Mus musculus Cideb (Lipid transferase CIDEB) [O70303]

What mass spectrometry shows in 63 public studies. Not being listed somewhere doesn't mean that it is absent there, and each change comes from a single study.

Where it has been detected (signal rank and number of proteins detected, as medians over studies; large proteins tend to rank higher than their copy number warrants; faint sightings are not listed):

- quadriceps muscle: rank 1900 of 4000 (1 study)
- kidney tubules: rank 2500 of 6100 (2 studies, 2400 to 2500)
- liver: rank 2700 of 5600 (50 studies, middle half 2300 to 3100)
- hepatocytes: rank 3000 of 6600 (3 studies, 2600 to 3500)
- jejunum: rank 3700 of 7600 (2 studies, 2200 to 5300)
- intestine: rank 3900 of 7800 (2 studies, 3300 to 4600)
- small intestine epithelium: rank 3100 of 4900 (1 study)
- kidney: rank 4300 of 7000 (6 studies, 3600 to 5400)
- ileum: rank 4200 of 6100 (1 study)

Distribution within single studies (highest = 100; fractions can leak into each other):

- liver 100, kidney 69, brain 25

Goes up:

- EpCAM+ colonic epithelial cells sorted from distal colon of C57BL/6 mice; wild-type C. rodentium-attached cells (6 dpi) vs uninfected: 2.1x (n=3)
- EpCAM+ colonic epithelial cells sorted from distal colon of C57BL/6 mice; CRM12 C. rodentium-attached cells (6 dpi) vs uninfected: 2x (n=3)
- EpCAM+ colonic epithelial cells sorted from distal colon of C57BL/6 mice; C. rodentium-attached vs non-attached cells, CRM12 infection at 6 dpi: 1.5x (n=3)
- distal colon of mice; treated vs untreated: 1.5x (n=8)
- mini-gut organoids grown from mouse Lgr5+ intestinal stem cells in Matrigel; differentiated enterocyte-like state (Wnt inhibition with IWP-2) vs crypt-like state (Wnt stimulation with CHIR99021): 4.7x (n=3)
- mini-gut organoids grown in Matrigel from mouse Lgr5+ intestinal stem cells; differentiated (Wnt inhibition, IWP-2) vs crypt-like (Wnt stimulation, CHIR99021): 4.9x (n=3)
- kidney of C57BL/6J mice; 4 weeks vs 1 week of age: 1.7x (n=10)
- cytoplasmic fraction of livers from 3-month-old C57BL/6 mice; hepatocyte-specific Atg7 knockout vs control: 1.6x
- small intestinal crypts of young mice; dietary restriction vs ad libitum feeding: 1.6x (n=4)

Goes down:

- kidney of adult male C57BL/6 mice; sepsis-associated acute kidney injury vs sepsis without kidney injury, both 24 h after LPS: 2.2x (n=6)
- liver of mice fed a choline-deficient, L-amino acid-defined, high-fat diet; Cideb ASO vs control ASO, both on CDAHFD: 2.2x (n=6)
- livers of adult female mice after 24 h fasting; hepatocyte Tsc1 knockout with RagA GTP vs wild type: 1.5x (n=4)
- primary hepatocytes isolated from liver of adult male C57BL/6NTac mice and 2D-cultured vs liver of adult male C57BL/6NTac mice; 24 h 2D culture of primary hepatocytes vs whole liver: 1.8x (n=8)

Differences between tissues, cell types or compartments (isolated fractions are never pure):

- Mus musculus; villi vs crypts, both pair-fed: 2.4x higher (n=7)
- Mus musculus; kidney vs brain: 2.7x higher (n=2)
- Mus musculus; liver vs brain: 4x higher (n=2)